Title: Exportin-T (XPOT) in Homo sapiens (entries 1 to 291 of 873)

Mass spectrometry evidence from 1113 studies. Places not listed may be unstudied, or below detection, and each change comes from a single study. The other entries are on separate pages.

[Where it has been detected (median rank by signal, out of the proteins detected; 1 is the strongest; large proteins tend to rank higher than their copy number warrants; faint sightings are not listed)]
* MDA-MB-231-LM2 cells  #150 of 5600 (1 study)
* COR-L24 cells  #350 of 8500 (1 study)
* LM2 cells  #430 of 7400 (1 study)
* Ewing sarcoma xenograft tumors (Homo sapiens with Mus musculus)  #460 of 5600 (1 study)
* MCF7-TR cells  #370 of 3100 (1 study)
* mesangial cells  #550 of 6800 (1 study)
* NCI-H929 cells  #660 of 8500 (1 study)
* mammary epithelial and breast cancer cell lines  #480 of 4300 (1 study)
* prostate tumor orthograft (Homo sapiens with Mus musculus)  #400 of 3000 (1 study)
* THP-1 macrophages (Homo sapiens with Vaccinia virus)  #630 of 7200 (1 study)
* osteosarcoma cells  #640 of 7100 (1 study)
* Ewing sarcoma cells  #690 of 7300 (1 study)
* NALM-6 cells  #730 of 8100 (1 study)
* Panc 10.05 cells  #610 of 5500 (1 study)
* PSN1 cells  #780 of 8900 (1 study)
* ML-2 cells  #640 of 5800 (1 study)
* NCI-H660 cells  #830 of 9500 (1 study)
* WaGa cells (Homo sapiens with Merkel cell polyomavirus)  #550 of 4200 (1 study)
* Patu-T cells  #450 of 2800 (1 study)
* JeKo-1 cells  #640 of 5500 (1 study)
* K029A cells  #720 of 6600 (1 study)
* MCF7 and T47D cells  #770 of 7400 (1 study)
* cervical squamous cell carcinoma cells  #740 of 6300 (1 study)
* MKL-1 cells (Homo sapiens with Merkel cell polyomavirus)  #580 of 3900 (1 study)
* BxPC-3 cells  #570 of 3400 (2 studies, 570 to 580)
* NCI-H1568 cells  #840 of 7200 (1 study)
* IMR-32 cells  #570 of 3200 (1 study)
* cultured cancer cells  #950 of 8300 (1 study)
* iPSC-derived cardiomyocyte differentiation culture  #710 of 4400 (1 study)
* LM3 cells  #780 of 5300 (1 study)
* bone marrow mesenchymal stromal cells  #760 of 4800 (2 studies, 600 to 930)
* AMO-1 cells  #800 of 5300 (1 study)
* giant cell tumor of bone cells  #940 of 7000 (1 study)
* OCI-Ly1 cells  #1000 of 7900 (1 study)
* A549 cells (Homo sapiens with Simian adenovirus Y25 with Severe acute respiratory syndrome coronavirus 2)  #920 of 6400 (1 study)
* GSC456 glioblastoma stem cells  #970 of 7000 (1 study)
* iPSC-derived neural cells  #1100 of 8300 (1 study)
* 1BR3-hTERT cells  #1000 of 7400 (1 study)
* KBM-7 cells  #1000 of 7500 (1 study)
* HEK293T cells (Homo sapiens with Severe acute respiratory syndrome coronavirus 2)  #870 of 5200 (1 study)
* ME-1 cells  #910 of 5800 (1 study)
* A673 cells  #930 of 5900 (2 studies, 810 to 1100)
* liver sinusoidal endothelial cells  #1000 of 6800 (1 study)
* U-87 MG cells  #890 of 5200 (4 studies, 740 to 1900)
* GAMG cells  #1000 of 7000 (2 studies, 680 to 1400)
* NT2-D1 cells  #860 of 4800 (1 study)
* LNCaP AI cells  #1000 of 6700 (1 study)
* HCCLM3 cells  #970 of 5800 (1 study)
* MDA-MB-468 cells  #950 of 5600 (5 studies, 380 to 1200)
* H1792 cells  #690 of 2900 (1 study)
* synovial fibroblasts  #990 of 6000 (1 study)
* HFFF-TERT fibroblasts  #1100 of 6900 (2 studies, 860 to 1300)
* HMy2.C1R cells  #1100 of 7700 (1 study)
* lens  #380 of 880 (2 studies, 360 to 400)
* SaOS-2 cells  #950 of 5400 (2 studies, 510 to 1400)
* organotypic epidermis  #1100 of 6700 (1 study)
* hepatic stellate cells  #1000 of 6400 (1 study)
* HL-60 cells  #960 of 5400 (5 studies, 490 to 1500)
* A375 cells  #970 of 5500 (15 studies, middle half 790 to 1300)
* placenta barrier model  #1100 of 7000 (1 study)
* iPS cells  #760 of 3400 (5 studies, 320 to 1900)
* MKN cells  #620 of 2200 (1 study)
* HFFF-TERT fibroblasts (Homo sapiens with Vaccinia virus)  #1100 of 6900 (2 studies, 920 to 1300)
* PC-3 and PC-3M cells  #680 of 2600 (1 study)
* kidney tubular epithelial cells  #1300 of 9200 (1 study)
* pleura  #990 of 5500 (1 study)
* lymphoma cell lines  #1300 of 9100 (1 study)
* EOL-1 cells  #1000 of 5900 (1 study)
* fibroblasts (Homo sapiens with human cytomegalovirus)  #1100 of 6600 (1 study)
* lentoid bodies  #1300 of 8700 (1 study)
* MNT-1 cells  #1000 of 5800 (2 studies, 570 to 1500)
* skeletal muscle myotubes  #800 of 3400 (2 studies, 710 to 890)
* D283 Med cells  #1300 of 9600 (1 study)
* UM-UC-3 cells  #890 of 4100 (2 studies, 420 to 1400)
* OVCAR-8 cells  #1100 of 6300 (2 studies, 730 to 1500)
* PC-3 cells  #1100 of 5800 (10 studies, middle half 790 to 1300)
* Ramos cells  #1000 of 5500 (4 studies, 820 to 2300)
* PeTa cells  #840 of 3700 (1 study)
* LNCaP cells  #980 of 5000 (8 studies, middle half 540 to 1100)
* iPSC-derived neuronal cells  #1200 of 7600 (1 study)
* MCF-7 cells  #930 of 4400 (34 studies, middle half 690 to 1200)
* A2780 cells  #1200 of 7300 (3 studies, 1200 to 2100)
* TEX cells  #1200 of 6800 (1 study)
* SET-2 cells  #1100 of 5900 (1 study)
* A549-hACE2 cells (Homo sapiens with Severe acute respiratory syndrome coronavirus 2)  #1200 of 6700 (1 study)
* MRC-5 cells (Homo sapiens with Simian adenovirus Y25 with Severe acute respiratory syndrome coronavirus 2)  #1100 of 5900 (1 study)
* SIG-M5 cells  #1100 of 5800 (1 study)
* UPMD2 cells  #820 of 3200 (1 study)
* Tig120 fibroblasts  #860 of 3500 (1 study)
* NB1 cells  #1300 of 8300 (2 studies, 1300 to 1400)
* H460 cells  #1200 of 6500 (1 study)
* bone marrow stromal stem cells  #880 of 3700 (1 study)
* EA.hy926 cells  #1300 of 7900 (2 studies, 920 to 1700)
* differentiated neural progenitor cells  #1100 of 5900 (1 study)
* retina  #940 of 4100 (2 studies, 610 to 1300)
* HEK293A cells  #980 of 4400 (1 study)
* UT-7 cells  #1100 of 5900 (1 study)
* iPSC-derived astrocytes (Homo sapiens with JC polyomavirus)  #1300 of 7600 (1 study)
* HEK293 Flp-In cells  #1400 of 8400 (1 study)
* PLB-985 cells  #1200 of 5900 (1 study)
* HFFF2 cells  #1200 of 6700 (1 study)
* LUHMES cells  #1000 of 4700 (2 studies, 700 to 1400)
* UPMM3 cells  #860 of 3200 (1 study)
* ovarian clear cell carcinoma cells  #1200 of 6100 (1 study)
* U1 cells (Homo sapiens with Human immunodeficiency virus 1)  #1200 of 6400 (1 study)
* LS1034 cells  #1400 of 7900 (1 study)
* low-grade serous ovarian cancer cells  #890 of 3400 (1 study)
* A549 cells (Homo sapiens with Influenza B virus)  #1100 of 5300 (1 study)
* DKFZ-BT40 cells  #1200 of 5600 (1 study)
* 293T cells (Homo sapiens with Severe acute respiratory syndrome coronavirus 2)  #1300 of 7600 (1 study)
* A549-hACE2 cells  #1300 of 6700 (1 study)
* SW1990 cells  #1300 of 7000 (1 study)
* iPSC-derived endothelial cells  #1300 of 6700 (1 study)
* SK-N-BE(2) cells  #1300 of 6600 (2 studies, 1100 to 1500)
* Flp-In 293 cells  #1400 of 7700 (1 study)
* HAP1 cells  #1300 of 7000 (12 studies, middle half 1000 to 1500)
* MM.1S cells  #1200 of 5900 (7 studies, 960 to 3400)
* tumor pericytes  #1200 of 5600 (1 study)
* HPB-ALL cells  #900 of 3200 (1 study)
* SUM159PT cells  #1200 of 5600 (5 studies, 360 to 1300)
* TIG-3 cells  #1300 of 6700 (1 study)
* cultured breast cell line  #1300 of 6900 (1 study)
* K562 cells  #1200 of 5900 (24 studies, middle half 980 to 1300)
* RPE1 cells  #1100 of 4600 (3 studies, 830 to 1200)
* Jurkat cells  #1300 of 6300 (16 studies, middle half 900 to 1700)
* NB4 cells  #1100 of 4900 (2 studies, 1000 to 1200)
* 293T cells  #1200 of 5400 (2 studies, 990 to 1400)
* MO3.13 cells  #910 of 3200 (1 study)
* prostate cancer organoids  #1400 of 7100 (1 study)
* P12-ICHIKAWA cells  #940 of 3300 (1 study)
* H4 cells  #1200 of 5100 (1 study)
* H4 neuroglioma cells  #960 of 3500 (1 study)
* T-REx-293 cells  #1400 of 7100 (2 studies, 900 to 1800)
* SK-MEL-147 cells  #1500 of 8000 (1 study)
* MRC-5 cells  #1100 of 4700 (2 studies)
* LOUCY cells  #990 of 3600 (1 study)
* sputum  #770 of 2200 (2 studies, 71 to 1500)
* HEK293T cells  #1200 of 5500 (42 studies, middle half 960 to 1400)
* SK-OV-3 cells  #1200 of 4800 (3 studies, 1100 to 2100)
* OV81.2 cells  #1400 of 7200 (1 study)
* HPAF-II cells  #1200 of 4900 (1 study)
* bone marrow mesenchymal stem cells  #1200 of 5500 (2 studies, 1100 to 1400)
* UPMM2 cells  #910 of 3000 (1 study)
* HEK293 cells  #1300 of 5900 (48 studies, middle half 980 to 1700)
* bone marrow stromal cells  #890 of 2800 (2 studies, 850 to 920)
* Huh7 cells (Homo sapiens with Severe acute respiratory syndrome coronavirus 2)  #1500 of 7600 (1 study)
* SeAx cells  #990 of 3500 (1 study)
* MV4-11 cells  #1300 of 6300 (6 studies, 1100 to 1900)
* MIA PaCa-2 cells  #1200 of 5200 (11 studies, middle half 1100 to 1800)
* fibroblasts (Homo sapiens with Murine respirovirus)  #1400 of 7300 (1 study)
* induced pluripotent stem cells  #1500 of 7500 (16 studies, middle half 1200 to 1600)
* PL-21 cells  #1300 of 5700 (1 study)
* Hep3B2.1-7 cells  #1400 of 6600 (1 study)
* cerebral organoids  #1300 of 6100 (6 studies, 1000 to 1600)
* stem cell-derived cerebral organoids  #1300 of 5600 (1 study)
* MEL202 R625G-DEG cells  #1500 of 7900 (1 study)
* diffuse intrinsic pontine glioma cells  #1100 of 3800 (1 study)
* MOLT-16 cells  #990 of 3400 (1 study)
* cortical organoids  #1200 of 4900 (4 studies, 540 to 1700)
* N/TERT keratinocytes  #1200 of 4700 (1 study)
* embryonic stem cells  #1500 of 7200 (5 studies, 730 to 1800)
* osteoblasts  #1400 of 7100 (1 study)
* white matter  #1200 of 5200 (2 studies, 960 to 1500)
* Calu-3 cells (Homo sapiens with Severe acute respiratory syndrome coronavirus 2)  #1500 of 7400 (4 studies, 1300 to 1500)
* CCRF-CEM cells  #1000 of 3600 (1 study)
* dermal microvascular endothelial cells  #1400 of 6700 (2 studies, 570 to 2300)
* A375R cells  #1300 of 5600 (1 study)
* OCI-AML5 cells  #1300 of 5900 (1 study)
* Huh1 cells  #1300 of 5900 (2 studies, 540 to 2100)
* 1321N1 cells  #1800 of 11000 (1 study)
* RS4;11 cells  #1300 of 5800 (1 study)
* RD cells  #1500 of 7700 (2 studies, 1500 to 1600)
* meibomian gland carcinoma cells  #1100 of 3800 (1 study)
* HT-1080 cells  #1200 of 5000 (5 studies, 950 to 2100)
* trophectoderm-like cells  #1600 of 8600 (1 study)
* SNU-423 cells  #1400 of 6600 (1 study)
* patient-derived glioblastoma cells  #1100 of 4100 (1 study)
* KARPAS-45 cells  #1000 of 3400 (1 study)
* HPNE cells  #1200 of 4900 (1 study)
* iPSC-derived retinal pigment epithelium  #1500 of 7600 (1 study)
* Calu-3 cells  #1500 of 7400 (2 studies, 1300 to 1700)
* BT-474 cells  #1300 of 5800 (4 studies, 260 to 1500)
* cytotrophoblast progenitor cells  #960 of 2900 (1 study)
* iPSC-derived cardiac cells  #1500 of 6800 (1 study)
* iPSC-derived cortical neurons  #1300 of 5500 (2 studies, 1200 to 1400)
* Huh7 cells (Homo sapiens with SARS coronavirus)  #1400 of 6500 (1 study)
* ALL-SIL cells  #1000 of 3300 (1 study)
* MOLM-13 cells  #1200 of 4800 (4 studies, 400 to 2500)
* MCF10A cells  #1200 of 4500 (10 studies, middle half 960 to 1700)
* JJN-3 cells  #1700 of 8400 (1 study)
* glioma stem cells  #1500 of 7000 (3 studies, 910 to 1700)
* BJ fibroblasts  #900 of 2500 (1 study)
* low-density neutrophils  #1000 of 3200 (1 study)
* SK-N-BE(2) cells (Homo sapiens with Human alphaherpesvirus 3)  #1400 of 5600 (1 study)
* lymphoblastoid cells  #1100 of 3600 (2 studies, 980 to 1200)
* Kasumi-1 cells  #1200 of 4500 (3 studies, 630 to 1500)
* Huh7 cells (Homo sapiens with MERS coronavirus)  #1500 of 6900 (1 study)
* SK-HEP-1 cells  #1100 of 3600 (1 study)
* A1847 cells  #1200 of 4400 (1 study)
* MM6 cells  #1400 of 5900 (1 study)
* IMR-90 cells  #1600 of 7500 (1 study)
* HEL92.1.7 cells  #1400 of 5800 (1 study)
* fibroblasts  #1400 of 5700 (6 studies, 850 to 3200)
* iPSC-derived neurons  #1500 of 6800 (6 studies, 640 to 2300)
* H441 cells  #1600 of 7700 (2 studies, 1600 to 1700)
* skin fibroblasts  #1200 of 4300 (8 studies, middle half 770 to 1700)
* olfactory neuroepithelial cells  #1000 of 2900 (1 study)
* Huh7 cells  #1600 of 7600 (7 studies, 850 to 3700)
* A549 cells (Homo sapiens with Human adenovirus C serotype 5)  #1400 of 5600 (1 study)
* SK-BR-3 cells  #1200 of 4400 (2 studies, 290 to 2200)
* umbilical vein endothelial cells  #1400 of 5600 (4 studies, 810 to 1600)
* LN-229 cells  #1000 of 2900 (1 study)
* OVSAHO cells  #1300 of 5000 (1 study)
* dental pulp stem cells  #1200 of 4400 (1 study)
* ovarian tumor  #1600 of 7300 (3 studies, 1200 to 2300)
* SUIT-2.028 cells  #790 of 1700 (1 study)
* Mono-Mac-6 cells  #1500 of 6000 (1 study)
* foreskin fibroblasts  #1400 of 5100 (2 studies, 1300 to 1400)
* PEER cells  #1100 of 3400 (1 study)
* glioblastoma cells  #1500 of 6400 (5 studies, 790 to 2200)
* retinal pigment epithelium  #1600 of 7100 (1 study)
* BLM cells  #1700 of 7700 (1 study)
* blood  #1100 of 3400 (1 study)
* endothelial cells  #1300 of 4300 (1 study)
* 22Rv1 cells  #1400 of 5200 (7 studies, 950 to 2100)
* mesenchymal stem cells  #1500 of 6300 (3 studies, 960 to 2300)
* colorectal cancer organoids  #1500 of 6200 (3 studies, 1500 to 2000)
* pancreatic cancer cells  #1600 of 7000 (2 studies, 1100 to 2100)
* U937 cells  #1400 of 5400 (6 studies, 900 to 1700)
* AML blasts  #1500 of 5800 (2 studies, 860 to 2100)
* SKM-1 cells  #1500 of 6000 (1 study)
* AsPC-1 cells  #1400 of 5300 (2 studies, 1300 to 1500)
* bone marrow mesenchymal progenitor cells  #1100 of 3500 (1 study)
* DKFZ-BT66 cells  #1500 of 5700 (1 study)
* induced neurons  #1500 of 5900 (5 studies, 1200 to 1900)
* HFE cells  #810 of 1700 (1 study)
* SGBS preadipocytes  #1000 of 2600 (1 study)
* KYSE-270 cells  #1800 of 8300 (1 study)
* NUGC cells  #940 of 2200 (1 study)
* OCI-AML2 cells  #1400 of 5200 (2 studies, 1400 to 1500)
* BT-549 cells  #1500 of 5900 (4 studies, 1100 to 2300)
* A-498 cells  #1500 of 5300 (2 studies, 1300 to 1600)
* bladder cancer cell lines  #1400 of 4900 (1 study)
* UMRC-2 cells  #980 of 2400 (1 study)
* NCI-H292 cells  #900 of 2000 (1 study)
* urothelial cells  #1700 of 7500 (1 study)
* OECM-1 cells  #1600 of 6700 (1 study)
* MFM223 and MDA-MB-231 cells  #1700 of 6900 (1 study)
* iPSC-derived midbrain progenitor cells  #1600 of 6700 (1 study)
* T47D cells  #1300 of 4300 (8 studies, middle half 880 to 1500)
* HCT-15 cells  #1500 of 5400 (1 study)
* ES-2 cells  #1400 of 4800 (1 study)
* LX-2 cells  #1700 of 7300 (2 studies, 920 to 2500)
* AC16 cells  #1600 of 6500 (2 studies, 1300 to 2000)
* cardiac endothelial cells  #1900 of 8400 (1 study)
* activated CD4+ T cells  #1200 of 3400 (1 study)
* RERF-LC-KJ cells  #1200 of 3300 (1 study)
* midbrain organoids  #1400 of 4400 (2 studies, 1200 to 1500)
* DU145 cells  #1600 of 6200 (2 studies, 670 to 2600)
* brain endothelial cells  #1900 of 8500 (1 study)
* SK-N-BE(2)-C cells  #1400 of 4700 (1 study)
* Caki-1 cells  #1200 of 3400 (1 study)
* BJ-5ta cells  #1700 of 6400 (1 study)
* HPAC cells  #1300 of 4100 (2 studies)
* SW1463 cells  #1900 of 8600 (1 study)
* urothelial cells (Homo sapiens with BK polyomavirus)  #1800 of 7500 (1 study)
* 2102Ep cells  #1200 of 3200 (1 study)
* LPS141 cells  #1700 of 6600 (1 study)
* THP-1 cells  #1500 of 5100 (15 studies, middle half 1100 to 1900)
* QBI-293 cells  #1700 of 7000 (1 study)
* mobilized peripheral blood CD34+ cells  #1900 of 8300 (1 study)
* U2OS cells  #1500 of 5200 (18 studies, middle half 1200 to 1700)
* SH-SY5Y cells  #1800 of 7300 (14 studies, middle half 1400 to 2100)
* HaCaT cells  #1900 of 8400 (3 studies, 1400 to 3600)
* gastric cancer cell lines  #1800 of 7500 (1 study)
* bone marrow plasma cells  #1600 of 5900 (1 study)
* PNT1A cells  #1500 of 5300 (1 study)
* ACHN cells  #1200 of 3400 (1 study)
* HBEC3-KT cells  #1400 of 4600 (1 study)
* BT40 cells  #1400 of 4600 (1 study)
* A549 cells  #1700 of 6300 (26 studies, middle half 1300 to 2200)
* dermal fibroblasts  #1600 of 5700 (9 studies, middle half 1300 to 1800)
* VM-Cub-1 cells  #1000 of 2400 (1 study)
* peripheral blood leukemia cells  #1600 of 5600 (3 studies, 1500 to 2000)
* iPSC-derived microglia  #1700 of 6700 (2 studies, 1100 to 2400)
* pancreatic stellate cells  #1400 of 4200 (1 study)
* liver metastasis  #1800 of 7000 (1 study)
* HFFF2 cells (Homo sapiens with Human betaherpesvirus 5)  #1800 of 6800 (1 study)
* naive pluripotent stem cells  #1400 of 4300 (1 study)
* peripheral blood leukocytes  #1400 of 4100 (1 study)
* medulloblastoma  #1900 of 7700 (2 studies, 1400 to 2300)